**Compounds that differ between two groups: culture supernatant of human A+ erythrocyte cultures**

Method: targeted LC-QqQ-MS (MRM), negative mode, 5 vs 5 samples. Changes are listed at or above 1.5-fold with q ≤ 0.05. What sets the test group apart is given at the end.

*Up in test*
* AMP; 180x
* Phosphoenolpyruvic acid; 130x
* Dihydroxyacetone phosphate; 22x
* Fructose 6-phosphate; 21x
* Glucose 6-phosphate; 15x
* Pyruvic acid; 12x
* Sedoheptulose 7-phosphate; 7.2x
* 2-Oxoglutaric acid; 6x
* Ribose 5-phosphate; 4.4x
* Pentose 5-phosphate; 4.2x
* Succinic acid; 4.1x
* Glutamic acid; 3.7x
* Itaconic acid; 2.5x
* Lactic acid; 2.2x
* Malic acid; 1.7x

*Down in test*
* Fumaric acid; 3.2x
* Glutamine; 2.7x

The comparison: Babesia divergens infection vs uninfected. Babesia divergens is an apicomplexan blood parasite that invades and multiplies within red blood cells, causing human babesiosis. Cultures of human A+ erythrocytes infected to about 40% parasitemia were compared with uninfected erythrocytes kept in the same RPMI 1640 medium with 10% human serum. Cell-free supernatants were analysed with a targeted negative-mode LC-MS/MS panel of central carbon metabolites and amino acids.

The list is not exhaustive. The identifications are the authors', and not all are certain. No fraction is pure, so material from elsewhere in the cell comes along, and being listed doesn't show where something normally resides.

AMP and phosphorylated glycolytic intermediates rise most in medium from infected cultures, and pentose phosphate intermediates also rise. These normally remain inside cells, so release from erythrocytes ruptured during parasite egress likely contributes alongside altered metabolism. Higher lactate and pyruvate and lower glutamine fit increased glycolysis and nutrient uptake by the infected culture.